## MSMO1 (Methylsterol monooxygenase 1) in Gallus gallus

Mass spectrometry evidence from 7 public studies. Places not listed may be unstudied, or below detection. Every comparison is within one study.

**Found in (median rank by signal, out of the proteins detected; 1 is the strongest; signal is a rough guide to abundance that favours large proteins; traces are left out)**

  chondrogenic micromass culture — rank 1600 of 5900 (1 study)
  DT40 cells — rank 1500 of 5100 (2 studies, 1400 to 1700)
  liver — rank 1600 of 5300 (1 study)
  DF-1 cells — rank 1500 of 2800 (1 study)
  DF-1 cells (Gallus gallus with Infectious bursal disease virus) — rank 1600 of 2900 (1 study)
  bursa of Fabricius (Gallus gallus with Reticuloendotheliosis virus) — rank 2900 of 5600 (1 study)
  brain — rank 4000 of 6300 (1 study)